Title: Mus musculus Flot1 – Flotillin-1 (entries 1 to 227 of 455)

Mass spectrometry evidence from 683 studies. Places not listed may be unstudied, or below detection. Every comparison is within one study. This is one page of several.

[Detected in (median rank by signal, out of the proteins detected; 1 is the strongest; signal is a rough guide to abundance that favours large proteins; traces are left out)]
* superior mesenteric artery | no. 120 of 2400 (1 study)
* bone marrow neutrophils | no. 240 of 4000 (3 studies, 220 to 480)
* lens fiber cells | no. 210 of 2300 (1 study)
* glomeruli | no. 440 of 9700 (1 study)
* lung neutrophils | no. 380 of 4000 (2 studies, 240 to 520)
* mesangial cells | no. 400 of 3500 (1 study)
* blood basophils | no. 420 of 3700 (1 study)
* nucleus pulposus | no. 460 of 4300 (1 study)
* gonadal white adipocytes | no. 670 of 7600 (1 study)
* hepatoma cells | no. 770 of 8600 (1 study)
* cultured hippocampal neurons | no. 580 of 4400 (1 study)
* dentate gyrus | no. 560 of 3800 (2 studies, 320 to 790)
* podocytes | no. 670 of 5500 (2 studies, 210 to 1100)
* hippocampal neurons | no. 810 of 7300 (2 studies, 580 to 1000)
* thalamus | no. 680 of 5200 (2 studies, 440 to 920)
* cortex | no. 550 of 3400 (4 studies, 360 to 1400)
* hypothalamus | no. 690 of 5000 (8 studies, middle half 590 to 820)
* middle cerebral artery | no. 330 of 1100 (1 study)
* prefrontal cortex | no. 770 of 5600 (4 studies, 470 to 1100)
* thoracic aorta | no. 920 of 7900 (1 study)
* mixed forebrain culture | no. 610 of 3300 (1 study)
* spinal cord stem cell cultures | no. 790 of 4900 (1 study)
* lymph node fibroblastic reticular cells | no. 600 of 2800 (1 study)
* hippocampus | no. 750 of 4100 (46 studies, middle half 590 to 990)
* sciatic nerve | no. 950 of 6400 (5 studies, 610 to 1100)
* frontal cortex | no. 780 of 4200 (3 studies, 770 to 1100)
* kidney glomerulus | no. 1100 of 8800 (1 study)
* dorsal root ganglion | no. 1100 of 7900 (3 studies, 600 to 1200)
* Y1 cells | no. 710 of 3400 (1 study)
* gonadal white adipose tissue | no. 390 of 1000 (1 study)
* glomerular endothelial cells | no. 780 of 4000 (1 study)
* left atrium | no. 900 of 5300 (2 studies, 790 to 1000)
* femur | no. 990 of 6200 (1 study)
* medial prefrontal cortex | no. 620 of 2400 (1 study)
* subcutaneous adipose tissue | no. 1000 of 6200 (2 studies, 880 to 1100)
* visceral adipose tissue | no. 1000 of 6300 (2 studies, 990 to 1100)
* brain | no. 910 of 5000 (45 studies, middle half 650 to 1200)
* striatum | no. 920 of 4900 (10 studies, middle half 780 to 1100)
* aorta | no. 830 of 4000 (4 studies, 410 to 920)
* pelvis | no. 1000 of 6100 (1 study)
* cerebral cortex | no. 900 of 4400 (16 studies, middle half 690 to 1200)
* cortical thymic epithelial cells | no. 740 of 2900 (1 study)
* blood myeloid cells | no. 1100 of 6000 (1 study)
* spinal cord | no. 790 of 3300 (6 studies, 440 to 1700)
* calvarial osteoblasts | no. 980 of 4800 (1 study)
* alveolar type 2 cells | no. 880 of 3700 (1 study)
* small mesenteric artery | no. 470 of 1100 (1 study)
* right atrium | no. 1100 of 5500 (2 studies, 840 to 1300)
* mast cells | no. 1200 of 6600 (1 study)
* splenic red pulp macrophages | no. 1200 of 6400 (1 study)
* LLC cells | no. 1100 of 5500 (1 study)
* 3T3-L1 adipocytes | no. 800 of 3000 (1 study)
* intestinal smooth muscle | no. 470 of 960 (1 study)
* forearm bone | no. 1200 of 6400 (1 study)
* TtT/GF cells | no. 670 of 2000 (1 study)
* T-cell blasts | no. 990 of 4100 (1 study)
* cortical astrocytes | no. 1300 of 6500 (1 study)
* aortic root | no. 780 of 2400 (1 study)
* ventral tegmental area | no. 900 of 3200 (1 study)
* forebrain | no. 1100 of 4700 (2 studies, 720 to 1400)
* diaphragm | no. 1200 of 6100 (1 study)
* pericytes | no. 1100 of 5000 (1 study)
* cerebral microvessels | no. 780 of 2300 (1 study)
* calvaria | no. 1100 of 4600 (1 study)
* corpus callosum | no. 1200 of 5100 (2 studies, 790 to 1500)
* skeletal muscle fibers | no. 670 of 1700 (2 studies, 190 to 1100)
* synovial fluid | no. 730 of 2000 (1 study)
* left ventricle | no. 1200 of 4800 (5 studies, 450 to 1500)
* Hoxb8-derived neutrophils | no. 1000 of 3900 (1 study)
* monocytic MDSCs | no. 730 of 1900 (1 study)
* right ventricle | no. 1200 of 4800 (4 studies, 830 to 1200)
* kidney tubules | no. 1300 of 6100 (2 studies, 900 to 1700)
* iKras PDAC cells | no. 1200 of 5100 (1 study)
* lung | no. 1200 of 5400 (20 studies, middle half 830 to 1600)
* heart left ventricle | no. 1000 of 3500 (6 studies, 560 to 1600)
* brainstem | no. 1200 of 5000 (2 studies)
* quadriceps muscle | no. 1000 of 3600 (2 studies, 910 to 1200)
* pancreatic cancer cells | no. 1500 of 7100 (1 study)
* GT1-7 cells | no. 1100 of 3700 (1 study)
* cardiomyocytes | no. 780 of 1800 (3 studies, 710 to 780)
* lineage-negative bone marrow cells | no. 1200 of 4000 (1 study)
* Th2 cells | no. 1600 of 7200 (2 studies, 1300 to 1800)
* C2C12 myotubes | no. 1100 of 3700 (4 studies, 820 to 2000)
* aortic arch | no. 830 of 1900 (2 studies, 820 to 840)
* reticulocytes | no. 980 of 2700 (1 study)
* astrocytes | no. 1600 of 6800 (2 studies, 1100 to 2000)
* AML12 cells | no. 1400 of 5800 (2 studies, 500 to 2400)
* soleus muscle | no. 1300 of 4800 (5 studies, 870 to 1900)
* Hepa 1-6 cells | no. 1500 of 6100 (2 studies, 170 to 2800)
* cortico-hippocampal neurons | no. 1200 of 3800 (1 study)
* hippocampal slice culture | no. 810 of 1800 (1 study)
* primary neurons | no. 1900 of 9200 (1 study)
* motor cortex | no. 880 of 2100 (1 study)
* epididymal white adipose tissue | no. 1400 of 4800 (5 studies, 380 to 1500)
* small cell lung cancer cells | no. 1500 of 5700 (1 study)
* heart | no. 1200 of 3900 (29 studies, middle half 1000 to 1400)
* subcutaneous white adipose tissue | no. 1600 of 6100 (3 studies, 910 to 2000)
* abscess interface (Mus musculus with Staphylococcus aureus) | no. 940 of 2200 (1 study)
* skin fibroblasts | no. 1500 of 5400 (1 study)
* mini-oocytes | no. 1600 of 6000 (1 study)
* fibroblasts | no. 1600 of 6400 (2 studies, 810 to 2500)
* MEF cells | no. 1500 of 5100 (1 study)
* neural stem cells | no. 1300 of 4000 (1 study)
* AML cells | no. 1600 of 5600 (1 study)
* primary myoblasts | no. 1500 of 5000 (2 studies, 930 to 2100)
* embryonic fibroblasts | no. 1500 of 5300 (24 studies, middle half 1100 to 2100)
* hippocampal CA pyramidal cell layer | no. 1300 of 3800 (1 study)
* pulmonary artery smooth muscle cells | no. 1000 of 2200 (1 study)
* cecal submucosal edema | no. 980 of 2100 (1 study)
* C2C12 cells | no. 1800 of 7200 (1 study)
* thymus | no. 1900 of 7900 (2 studies, 1800 to 2100)
* dentate gyrus granule cell layer | no. 1300 of 3700 (1 study)
* prostate | no. 1200 of 3100 (2 studies, 1200 to 1300)
* kidney abscess (Mus musculus with Staphylococcus aureus) | no. 1000 of 2100 (1 study)
* cerebellum | no. 1600 of 5500 (9 studies, middle half 1500 to 2000)
* tenocytes | no. 1800 of 6200 (1 study)
* cortical neurons | no. 1600 of 5200 (8 studies, middle half 1500 to 2300)
* lung fibroblasts | no. 1900 of 7100 (1 study)
* medial forebrain bundle | no. 870 of 1500 (1 study)
* natural killer cells | no. 1500 of 4600 (2 studies, 1300 to 1800)
* hepatocytes | no. 1900 of 6600 (3 studies, 1300 to 2500)
* dorsal root ganglion macrophages | no. 1000 of 1900 (1 study)
* circle of Willis | no. 1500 of 4000 (1 study)
* cardiac outflow tract | no. 1900 of 6200 (1 study)
* muscle | no. 1400 of 3500 (2 studies, 1300 to 1500)
* brown adipose tissue | no. 1700 of 5300 (6 studies, 1100 to 2400)
* MIN6 cells | no. 1800 of 5600 (2 studies, 1400 to 2200)
* gonadal adipose tissue | no. 1900 of 6400 (1 study)
* glomerulus | no. 1600 of 4200 (5 studies, 670 to 2000)
* reprogrammed hepatocytes | no. 1500 of 3800 (1 study)
* colon epithelium (Mus musculus with Citrobacter rodentium) | no. 1900 of 6300 (1 study)
* nucleus accumbens | no. 990 of 1700 (4 studies, 790 to 1000)
* Th17 cells | no. 1600 of 4600 (2 studies, 1300 to 2000)
* MH22a cells | no. 1900 of 6300 (1 study)
* peritoneal mast cells | no. 1700 of 4700 (1 study)
* macrophages | no. 1800 of 5500 (2 studies, 1500 to 2200)
* trachea | no. 870 of 1300 (1 study)
* mIMCD-3 cells | no. 1700 of 5100 (2 studies, 1400 to 2100)
* CD8+ T cells | no. 2000 of 6700 (9 studies, middle half 2000 to 3600)
* cecum | no. 1600 of 4200 (1 study)
* colon | no. 1500 of 3700 (10 studies, middle half 1100 to 1900)
* colon (Mus musculus with Citrobacter rodentium) | no. 1700 of 4700 (1 study)
* spleen T cells | no. 1400 of 3300 (1 study)
* cortical cultures | no. 1600 of 4200 (1 study)
* preosteoclasts | no. 1900 of 5600 (1 study)
* caudate putamen | no. 980 of 1500 (1 study)
* lung adenocarcinoma cells | no. 1900 of 5500 (1 study)
* spinal cord macrophages | no. 2400 of 8400 (1 study)
* kidney | no. 1900 of 5500 (22 studies, middle half 1600 to 2200)
* ovary | no. 2200 of 6900 (2 studies, 1100 to 3200)
* ventral mesencephalon | no. 1000 of 1500 (1 study)
* suprachiasmatic nucleus | no. 1000 of 1500 (1 study)
* NIH-3T3 cells | no. 1900 of 5300 (6 studies, 1400 to 4700)
* bone marrow monocytes | no. 1700 of 4100 (1 study)
* tendon | no. 1400 of 3000 (2 studies, 1400 to 1500)
* bone marrow-derived macrophages | no. 1900 of 5100 (11 studies, middle half 1400 to 2000)
* peritoneal macrophages | no. 2200 of 6800 (1 study)
* induced regulatory T cells | no. 1600 of 3800 (1 study)
* bone marrow | no. 1800 of 4400 (4 studies, 760 to 2200)
* cortical cultures (Mus musculus with Human alphaherpesvirus 1) | no. 1800 of 4100 (1 study)
* liver-recruited macrophages | no. 1900 of 4600 (1 study)
* muscle-tendon junction | no. 1600 of 3400 (1 study)
* kidney medullary cells | no. 1900 of 4200 (1 study)
* spinal cord neural stem cells | no. 2100 of 5400 (1 study)
* cancer-associated fibroblasts | no. 2100 of 5500 (1 study)
* adipose tissue | no. 2300 of 6500 (1 study)
* γδT17 cells | no. 2300 of 6100 (1 study)
* sperm | no. 2000 of 4600 (2 studies, 1400 to 2600)
* spleen | no. 2500 of 7500 (9 studies, middle half 2200 to 3000)
* cultured microglia | no. 2500 of 7000 (1 study)
* lung tumor-derived cells | no. 1300 of 1800 (1 study)
* blood progenitor cells | no. 2700 of 8300 (1 study)
* liver endothelial cells | no. 1900 of 4100 (1 study)
* bone marrow inflammatory monocytes | no. 2400 of 6700 (1 study)
* naive CD4+ T cells | no. 1900 of 4200 (2 studies, 1300 to 2600)
* lung tumor | no. 2100 of 5000 (2 studies, 1600 to 2700)
* sublingual gland | no. 1900 of 3900 (1 study)
* CGR8 cells | no. 2400 of 6000 (1 study)
* submandibular gland | no. 1900 of 3900 (1 study)
* lens | no. 1700 of 3100 (2 studies, 1400 to 2000)
* liver | no. 2200 of 5100 (74 studies, middle half 1700 to 2400)
* gastrocnemius muscle | no. 2000 of 4100 (3 studies, 1100 to 2400)
* pancreas | no. 2700 of 7400 (2 studies, 2400 to 3000)
* activated CD4+ T cells | no. 2100 of 4600 (2 studies, 1500 to 2800)
* primary hepatocytes | no. 2200 of 4900 (2 studies, 2100 to 2300)
* embryo head | no. 2700 of 7400 (1 study)
* paw skin | no. 2600 of 6900 (2 studies, 2500 to 2700)
* stomach | no. 2700 of 7700 (3 studies, 2100 to 2800)
* skin | no. 1700 of 2700 (3 studies, 1600 to 2600)
* jejunum | no. 2900 of 7600 (2 studies, 2800 to 2900)
* Purkinje cells | no. 1700 of 2600 (1 study)
* NCU10K cells | no. 2000 of 3600 (1 study)
* cortical neurons (Mus musculus with West Nile virus) | no. 2300 of 4800 (1 study)
* bone marrow-derived dendritic cells | no. 1800 of 2900 (2 studies, 1400 to 2200)
* tibialis anterior muscle | no. 1800 of 3000 (1 study)
* ML-1 cells | no. 2800 of 7000 (1 study)
* large intestine | no. 2900 of 7300 (1 study)
* spermatocytes | no. 2800 of 7000 (1 study)
* skeletal muscle | no. 2100 of 3800 (9 studies, middle half 1800 to 2300)
* midbrain | no. 2500 of 5100 (1 study)
* muscle stem cells | no. 2700 of 5900 (2 studies, 1600 to 3700)
* bone marrow-derived dendritic cells (Mus musculus with Murine coronavirus) | no. 1800 of 2600 (1 study)
* Hoxb8-derived macrophages | no. 2500 of 5100 (2 studies, 2200 to 2900)
* peritoneal exudate cells | no. 2500 of 4700 (1 study)
* full-grown oocytes | no. 2300 of 4200 (1 study)
* inhibitory forebrain neurons | no. 2200 of 3800 (1 study)
* IMG microglial cells | no. 3300 of 7700 (2 studies, 3000 to 3600)
* activated splenocytes | no. 2700 of 5000 (1 study)
* CD4+ T cells | no. 3200 of 7100 (7 studies, 2100 to 3900)
* pancreatic cancer organoids | no. 2700 of 5100 (1 study)
* CLU177 cells | no. 2400 of 4100 (1 study)
* leukemia stem cells | no. 2900 of 6100 (2 studies, 840 to 5000)
* cytotoxic T cells | no. 3100 of 6600 (5 studies, 2900 to 3400)
* B16-F10 cells | no. 3200 of 7400 (1 study)
* posterior presomitic mesoderm | no. 3300 of 7400 (1 study)
* Neuro-2a cells | no. 3200 of 7200 (2 studies, 3200 to 3300)
* NSC-34 cells | no. 3100 of 6300 (1 study)
* BV-2 cells | no. 3100 of 6200 (3 studies, 2700 to 3100)
* intestinal epithelial cells | no. 3300 of 7300 (1 study)
* forebrain excitatory neurons | no. 2700 of 4700 (1 study)
* brain endothelial cells | no. 3100 of 6400 (2 studies, 2900 to 3400)
* back skin | no. 2400 of 3600 (1 study)
* intestinal crypts | no. 2500 of 3800 (2 studies, 2200 to 2700)
* spermatogonia | no. 3100 of 5900 (2 studies, 2700 to 3500)
* blastocyst | no. 2900 of 5200 (2 studies, 2700 to 3100)
* embryonic stem cells | no. 3200 of 6100 (13 studies, middle half 3000 to 3400)
* small intestine | no. 3100 of 6000 (2 studies, 2800 to 3400)